NUDT19 (Acyl-coenzyme A diphosphatase NUDT19), Homo sapiens (entries 1 to 283 of 567)

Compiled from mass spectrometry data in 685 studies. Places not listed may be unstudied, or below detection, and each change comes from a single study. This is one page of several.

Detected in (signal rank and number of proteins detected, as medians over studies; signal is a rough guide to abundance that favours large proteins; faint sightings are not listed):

prostate tumor orthograft (Homo sapiens with Mus musculus) | no. 470 of 3000 (1 study)
HEK293 Flp-In cells | no. 900 of 8400 (1 study)
left ventricle myocardium | no. 580 of 2800 (1 study)
LNCaP cells | no. 790 of 5000 (8 studies, middle half 620 to 1200)
T-REx-293 cells | no. 960 of 7100 (2 studies, 830 to 1100)
PEO1 cells | no. 990 of 6300 (1 study)
Flp-In 293 cells | no. 1100 of 7700 (1 study)
vertebra bone marrow | no. 990 of 5400 (1 study)
Flp-In T-REx 293 cells | no. 1300 of 8300 (1 study)
jejunal enterocytes | no. 1100 of 6200 (1 study)
VCaP cells | no. 1200 of 6300 (2 studies, 1100 to 1300)
OV231 cells | no. 1300 of 7200 (1 study)
NCI-H660 cells | no. 1500 of 9500 (1 study)
LS180 cells | no. 1700 of 11000 (1 study)
jejunal mucosa | no. 1300 of 6400 (1 study)
occipital artery | no. 1100 of 4200 (1 study)
skin tumor | no. 1400 of 6500 (1 study)
PSN1 cells | no. 1600 of 8900 (1 study)
H1299 cells | no. 1500 of 7300 (3 studies, 590 to 2400)
organotypic epidermis | no. 1400 of 6700 (1 study)
intestine | no. 890 of 2600 (1 study)
HEK293 cells | no. 1500 of 6500 (40 studies, middle half 1000 to 2400)
prostate cancer cells | no. 1400 of 5500 (2 studies, 860 to 1900)
cultured adipocytes | no. 1500 of 6000 (1 study)
keratinocytes | no. 1300 of 4400 (2 studies, 910 to 1700)
cultured cancer cells | no. 1800 of 8300 (1 study)
kidney tubules | no. 1400 of 5000 (1 study)
pancreatic cancer cells | no. 1600 of 6300 (3 studies, 720 to 3800)
left ventricle | no. 1400 of 5000 (5 studies, 1300 to 1800)
MIA PaCa-2 cells | no. 1600 of 6100 (9 studies, middle half 1500 to 1900)
colorectal cancer organoids | no. 1600 of 6200 (3 studies, 1400 to 3000)
MEG-01 cells | no. 1800 of 7300 (2 studies, 1600 to 2000)
MKN45 cells | no. 1000 of 2400 (1 study)
AML cells | no. 1700 of 6300 (2 studies, 1100 to 2300)
heart left ventricle | no. 1600 of 5500 (3 studies, 920 to 1600)
urothelial tumor cells | no. 1300 of 3700 (1 study)
rectal cancer | no. 1400 of 4000 (1 study)
NUGC-4 cells | no. 1000 of 2300 (1 study)
temporal artery | no. 1400 of 4200 (1 study)
BE(2)-C cells | no. 1900 of 7400 (1 study)
BxPC-3 cells | no. 1300 of 3400 (2 studies)
skin organoid epidermis | no. 1900 of 7100 (1 study)
NCI-H929 cells | no. 2100 of 8500 (1 study)
colon goblet cells | no. 1800 of 6800 (1 study)
SK-MEL-28 cells | no. 1900 of 7000 (2 studies, 1700 to 2100)
SW480 and SW620 cells | no. 1400 of 3700 (1 study)
peripheral blood AML blasts | no. 1700 of 5500 (1 study)
A431 cells | no. 2000 of 7900 (3 studies, 740 to 3000)
THP-1 macrophages | no. 1700 of 5500 (3 studies, 1400 to 2900)
prostate cancer organoids | no. 2000 of 7100 (1 study)
H460 cells | no. 1600 of 4800 (2 studies, 1600 to 1700)
QBI-293 cells | no. 2000 of 7000 (1 study)
KM12C cells | no. 2000 of 6800 (1 study)
OVCAR-3 cells | no. 2200 of 8700 (2 studies, 800 to 3700)
patient-derived tumoroids | no. 2000 of 6600 (1 study)
HSC-6 cells | no. 1400 of 3200 (1 study)
H1688 cells | no. 1200 of 2200 (1 study)
pelvis bone marrow | no. 1800 of 5500 (1 study)
UPMD2 cells | no. 1400 of 3200 (1 study)
OPM-2 cells | no. 2200 of 8100 (1 study)
SU.86.86 cells | no. 2200 of 7900 (1 study)
Ramos cells | no. 2000 of 6600 (3 studies, 1600 to 2400)
type 2 skeletal muscle fibers | no. 1100 of 1900 (1 study)
LNCaP AI cells | no. 2100 of 6700 (1 study)
JJN-3 cells | no. 2300 of 8400 (1 study)
endothelial colony forming cells | no. 2300 of 8300 (1 study)
HCT-15 cells | no. 1900 of 5400 (1 study)
SCC-25 cells | no. 1500 of 3300 (1 study)
interventricular septum | no. 1900 of 5400 (1 study)
SW1710 cells | no. 1300 of 2500 (1 study)
valve interstitial cells | no. 2200 of 7600 (1 study)
RH36 cells | no. 1700 of 4300 (1 study)
HBLAK cells | no. 1300 of 2400 (1 study)
D283 Med cells | no. 2500 of 9600 (1 study)
RD cells | no. 2300 of 7700 (2 studies, 1800 to 2800)
U-87 MG cells | no. 2300 of 7900 (2 studies, 2200 to 2400)
patient-derived glioblastoma cells | no. 1700 of 4100 (1 study)
glioblastoma stem cells | no. 1300 of 2500 (1 study)
exocrine pancreas | no. 2000 of 5800 (2 studies, 1800 to 2300)
SaOS-2 cells | no. 2000 of 5400 (2 studies, 1200 to 2700)
NBL-S cells | no. 1700 of 3900 (1 study)
HCCLM3 cells | no. 2100 of 5800 (1 study)
C3A cells | no. 1600 of 3400 (1 study)
H1944 cells | no. 1400 of 2700 (1 study)
SW620 cells | no. 2200 of 6700 (4 studies, 2000 to 3200)
SK-MEL-147 cells | no. 2400 of 8000 (1 study)
UPMM3 cells | no. 1600 of 3200 (1 study)
HEK293A cells | no. 1800 of 4400 (1 study)
WaGa cells (Homo sapiens with Merkel cell polyomavirus) | no. 1800 of 4200 (1 study)
C-28/I2 cells | no. 1700 of 3800 (1 study)
MDA-MB-415 cells | no. 1800 of 4000 (1 study)
pheochromocytoma cells | no. 1700 of 3600 (1 study)
NCI-H23 cells | no. 2200 of 6100 (2 studies, 1800 to 2600)
bronchoalveolar lavage fluid | no. 1900 of 4600 (1 study)
MCF10A cells | no. 2200 of 6000 (8 studies, middle half 1600 to 2400)
urothelial tumoroids | no. 1700 of 3800 (1 study)
HEK293T cells | no. 2100 of 5600 (30 studies, middle half 1400 to 2800)
adrenal gland | no. 2400 of 6900 (2 studies, 2200 to 2600)
jejunal enteroids | no. 2400 of 6700 (1 study)
BT40 cells | no. 2000 of 4600 (1 study)
A549 cells (Homo sapiens with Influenza A virus) | no. 2400 of 7100 (4 studies, 2200 to 2700)
astrocytes | no. 2200 of 5600 (1 study)
SK-N-BE(2) cells | no. 2400 of 6800 (2 studies, 2000 to 2700)
HL-60 cells | no. 2100 of 5400 (3 studies, 2000 to 2300)
bladder cancer cell lines | no. 2000 of 4900 (1 study)
OECM-1 cells | no. 2400 of 6700 (1 study)
LS1034 cells | no. 2600 of 7900 (1 study)
left atrium | no. 2100 of 5300 (1 study)
breast tumor | no. 2000 of 4600 (5 studies, 910 to 3600)
bronchial epithelial cells (Homo sapiens with Severe acute respiratory syndrome-related coronavirus) | no. 2200 of 5400 (1 study)
glioma stem cells | no. 2500 of 7000 (3 studies, 1600 to 4900)
cardiac organoids | no. 2100 of 5000 (2 studies, 960 to 3200)
lymphoma cell lines | no. 2800 of 9100 (1 study)
liver sinusoidal endothelial cells | no. 2500 of 6800 (1 study)
skeletal muscle | no. 1900 of 4200 (5 studies, 1200 to 2500)
subcutaneous adipose tissue | no. 1900 of 3900 (1 study)
bone marrow plasma cells | no. 2100 of 4900 (2 studies, 1200 to 3000)
bronchial epithelial cells | no. 2000 of 4600 (2 studies, 1800 to 2200)
OV81.2 cells | no. 2500 of 7200 (1 study)
HD-MB03 cells | no. 2000 of 4300 (2 studies, 1600 to 2400)
iPSC-derived macrophages | no. 2200 of 5300 (3 studies, 2100 to 3700)
KM12 cells | no. 2500 of 6700 (1 study)
DLD-1 cells | no. 2300 of 5600 (6 studies, 1800 to 3000)
LS174T cells | no. 2100 of 4700 (2 studies)
intestinal organoid monolayers (Homo sapiens with microbial community) | no. 2400 of 6300 (1 study)
Caco-2 cells | no. 2100 of 4900 (4 studies, 1300 to 4200)
heart | no. 2000 of 4300 (2 studies, 1700 to 2300)
cardiac microtissue | no. 1800 of 3300 (1 study)
HT-29 cells | no. 2800 of 8300 (4 studies, 1400 to 3700)
limbal epithelial stem cells | no. 2000 of 4100 (1 study)
LP-1 cells | no. 2800 of 8100 (1 study)
VL-17A cells | no. 2400 of 6100 (1 study)
dermis | no. 1500 of 2500 (2 studies, 1200 to 1900)
OE33 cells | no. 2300 of 5500 (1 study)
EGI-1 cells | no. 2400 of 5800 (1 study)
RKO cells | no. 2300 of 5600 (8 studies, middle half 1700 to 2600)
BT-474 cells | no. 2400 of 5800 (4 studies, 1600 to 3000)
AML blasts | no. 2400 of 5800 (2 studies, 2100 to 2600)
MV4-11 cells | no. 2600 of 7000 (4 studies, 1800 to 3000)
CD8+ CAR-T cells | no. 2500 of 6400 (1 study)
A2780 cells | no. 2700 of 7600 (2 studies)
pancreatic islets | no. 2400 of 5800 (2 studies, 1800 to 3000)
PeTa cells | no. 1900 of 3700 (1 study)
liver metastasis | no. 2600 of 7000 (1 study)
THP-1 cells | no. 2400 of 6000 (7 studies, 880 to 3400)
myocardium | no. 1700 of 2800 (1 study)
HaCaT cells | no. 2900 of 8400 (3 studies, 1400 to 3600)
MOLM-13 cells | no. 2200 of 4800 (4 studies, 790 to 3500)
cancer cell lines | no. 2600 of 6600 (1 study)
transplanted colon organoids | no. 2200 of 4700 (1 study)
glioblastoma primary cells | no. 1800 of 3200 (1 study)
KM12SM cells | no. 2600 of 6700 (1 study)
hepatocyte-like cells | no. 1800 of 3300 (1 study)
UPMM2 cells | no. 1800 of 3000 (1 study)
right ventricle myocardium | no. 1700 of 2600 (1 study)
OVSAHO cells | no. 2300 of 5000 (1 study)
SET-2 cells | no. 2500 of 5900 (1 study)
CD4+ CAR-T cells | no. 2300 of 5100 (1 study)
22Rv1 cells | no. 2500 of 6000 (5 studies, 960 to 3400)
SW480 cells | no. 2800 of 7400 (6 studies, 1500 to 3600)
Kasumi-1 cells | no. 2500 of 5900 (1 study)
hepatic stellate cells | no. 2600 of 6400 (1 study)
medulloblastoma tumor | no. 3000 of 8300 (1 study)
astrocytes (Homo sapiens with Severe acute respiratory syndrome coronavirus 2) | no. 2500 of 5600 (1 study)
bronchial epithelial cells (Homo sapiens with Severe acute respiratory syndrome coronavirus 2) | no. 2400 of 5400 (1 study)
colon organoids | no. 2400 of 5400 (2 studies, 2200 to 2700)
astrocytes (Homo sapiens with Human immunodeficiency virus 1 with Severe acute respiratory syndrome coronavirus 2) | no. 2500 of 5600 (1 study)
SW48 cells | no. 1900 of 3400 (1 study)
skull | no. 1900 of 3300 (1 study)
Panc-1 cells | no. 2700 of 6600 (5 studies, 2400 to 3100)
primary hepatocytes | no. 2500 of 5400 (2 studies, 2200 to 2800)
TT cells | no. 3100 of 8100 (1 study)
SW1463 cells | no. 3100 of 8600 (1 study)
RCC4 cells | no. 2700 of 6300 (1 study)
EBC-1 cells | no. 2900 of 7100 (1 study)
HEL92.1.7 cells | no. 2600 of 5800 (1 study)
substantia nigra | no. 2500 of 5200 (1 study)
HCC1937 cells | no. 2200 of 4100 (1 study)
lung endothelial cells | no. 3200 of 8500 (1 study)
right atrium | no. 2500 of 5200 (2 studies, 2100 to 2900)
placenta | no. 1800 of 2500 (1 study)
RS4;11 cells | no. 2700 of 5800 (1 study)
lung tumor | no. 2600 of 5700 (4 studies, 2300 to 3200)
A-498 cells | no. 3000 of 7400 (1 study)
DU145 cells | no. 2800 of 6200 (2 studies, 2000 to 3500)
pelvis | no. 2600 of 5400 (1 study)
Patu-T cells | no. 1800 of 2800 (1 study)
pancreatic neuroendocrine neoplasm | no. 3000 of 7000 (1 study)
soleus muscle | no. 2100 of 3600 (1 study)
U937 cells | no. 2700 of 5800 (5 studies, 2200 to 4300)
blood outgrowth endothelial cells | no. 3200 of 8300 (1 study)
Calu-3 cells | no. 3100 of 7400 (2 studies, 2400 to 3800)
HEL cells | no. 2700 of 5500 (1 study)
KG-1 cells | no. 2800 of 6000 (1 study)
MDA-MB-231 cells | no. 2600 of 5300 (22 studies, middle half 2200 to 2900)
kidney | no. 2400 of 4200 (4 studies, 1800 to 2900)
BLM cells | no. 3200 of 7700 (1 study)
hepatocytes | no. 2500 of 4800 (4 studies, 2100 to 2900)
LPS141 cells | no. 3000 of 6600 (1 study)
hepatic progenitor cells | no. 2100 of 3400 (1 study)
monocyte-derived macrophages | no. 2800 of 5700 (4 studies, 1400 to 3600)
U1 cells (Homo sapiens with Human immunodeficiency virus 1) | no. 2900 of 6400 (1 study)
proximal tubular epithelial cells | no. 2900 of 6400 (1 study)
MDA-MB-468 cells | no. 3000 of 6700 (3 studies, 1500 to 4000)
cancer-associated fibroblasts | no. 3000 of 6700 (2 studies, 2200 to 3800)
HCT116 cells | no. 2800 of 5900 (24 studies, middle half 2300 to 3500)
peripheral blood leukemia cells | no. 2800 of 5600 (3 studies, 2000 to 3100)
cholangiocytes | no. 3200 of 7500 (1 study)
lung adenocarcinoma cells | no. 3100 of 7100 (2 studies, 2700 to 3500)
kidney tubulointerstitium | no. 3000 of 6800 (1 study)
HPB-ALL cells | no. 2100 of 3200 (1 study)
neutrophils | no. 2600 of 5000 (1 study)
GP2d cells | no. 2900 of 6200 (1 study)
skull bone marrow | no. 2400 of 4300 (1 study)
gastric cancer cell lines | no. 3200 of 7500 (1 study)
liver spheroids | no. 2900 of 5900 (1 study)
aortic endothelial cells | no. 3400 of 8600 (1 study)
UT-7 cells | no. 2800 of 5900 (1 study)
SCC61 cells | no. 2100 of 3300 (1 study)
liver endothelial cells | no. 3400 of 8400 (1 study)
peripheral blood mononuclear cells | no. 3000 of 6300 (3 studies, 2900 to 4000)
A549 cells | no. 3100 of 6700 (20 studies, middle half 2600 to 3700)
mobilized peripheral blood CD34+ cells | no. 3400 of 8300 (1 study)
pancreas | no. 3000 of 6200 (3 studies, 1500 to 3800)
blood neutrophils | no. 2500 of 4300 (5 studies, 1900 to 3000)
H441 cells | no. 3300 of 7700 (2 studies, 2700 to 3900)
AMO-1 cells | no. 2700 of 5300 (1 study)
Calu-3 cells (Homo sapiens with Severe acute respiratory syndrome coronavirus 2) | no. 3200 of 7400 (4 studies, 2500 to 3900)
colorectal tumor | no. 2400 of 4000 (3 studies, 2300 to 2700)
KG-1a cells | no. 2900 of 6000 (1 study)
SCaBER cells | no. 2800 of 5400 (1 study)
N/TERT keratinocytes | no. 2600 of 4700 (1 study)
HUVEC-CS cells | no. 2900 of 5900 (1 study)
acute myeloid leukemia cells | no. 2500 of 4300 (1 study)
IMR-90 cells | no. 3300 of 7500 (1 study)
cardiac endothelial cells | no. 3500 of 8400 (1 study)
KM12L4a cells | no. 2900 of 5600 (1 study)
glioblastoma cells | no. 3300 of 7200 (3 studies, 2600 to 4500)
GSC456 glioblastoma stem cells | no. 3200 of 7000 (1 study)
Panc 10.05 cells | no. 2900 of 5500 (1 study)
SK-N-SH cells (Homo sapiens with Severe acute respiratory syndrome coronavirus 2) | no. 2600 of 4600 (1 study)
kidney endothelial cells | no. 3600 of 8500 (1 study)
microglia | no. 3300 of 7200 (1 study)
leukemic stem/progenitor cells | no. 3400 of 7800 (1 study)
A375 cells | no. 3000 of 6100 (11 studies, middle half 2700 to 4300)
skin | no. 2800 of 5200 (3 studies, 2500 to 3000)
T cells | no. 2700 of 4700 (2 studies, 2600 to 2800)
THP-1 cells (Homo sapiens with Semliki Forest virus) | no. 2800 of 4900 (1 study)
enteroids | no. 3100 of 6300 (1 study)
iPSC-derived cardiac cells | no. 3300 of 6800 (1 study)
JHOC-5 cells | no. 3300 of 6900 (2 studies, 3200 to 3300)
melanoma | no. 3100 of 6100 (2 studies, 2900 to 3300)
Ewing sarcoma cells | no. 3400 of 7300 (1 study)
T24 cells | no. 3500 of 7700 (2 studies)
kidney organoids | no. 2600 of 4200 (1 study)
N/TERT-1 keratinocytes | no. 3300 of 6900 (1 study)
endometrium | no. 2500 of 4000 (1 study)
memory T cells | no. 3000 of 5500 (1 study)
NCI-H2030 cells | no. 3000 of 5600 (2 studies, 2900 to 3100)
CD4+CCR6+ T cells | no. 2800 of 5000 (1 study)
TEX cells | no. 3300 of 6800 (1 study)
AsPC-1 cells | no. 2900 of 5300 (2 studies, 2300 to 3600)
CD4+ T cells | no. 3500 of 7700 (2 studies, 2800 to 4300)
SH-SY5Y cells | no. 3500 of 7500 (12 studies, middle half 3300 to 4000)
liver | no. 3100 of 5800 (6 studies, 2000 to 3600)
PNT1A cells | no. 3000 of 5300 (1 study)
epidermis of skin equivalent | no. 2500 of 3700 (1 study)
ML-2 cells | no. 3100 of 5800 (1 study)
U251 cells | no. 3300 of 6600 (2 studies, 2900 to 3700)
medulloblastoma | no. 3600 of 7700 (2 studies, 2900 to 4200)
NCI-H292 cells | no. 3200 of 6000 (1 study)
brain endothelial cells | no. 3800 of 8500 (1 study)
kidney cortex | no. 3200 of 6200 (1 study)
HMy2.C1R cells | no. 3600 of 7700 (1 study)
mammary epithelial and breast cancer cell lines | no. 2700 of 4300 (1 study)
ovarian carcinoma | no. 2700 of 4400 (1 study)
Hs 578T cells | no. 3100 of 5800 (1 study)
exocrine pancreas parenchyma | no. 3200 of 5900 (1 study)
colorectal adenoma | no. 3000 of 5200 (2 studies, 2900 to 3100)
293T cells | no. 3000 of 5400 (2 studies, 1900 to 4200)
gingival fibroblasts (Homo sapiens with Human alphaherpesvirus 1) | no. 3000 of 5200 (1 study)
OCI-AML5 cells | no. 3200 of 5900 (1 study)
colon mucosa | no. 2600 of 4100 (2 studies, 2200 to 3100)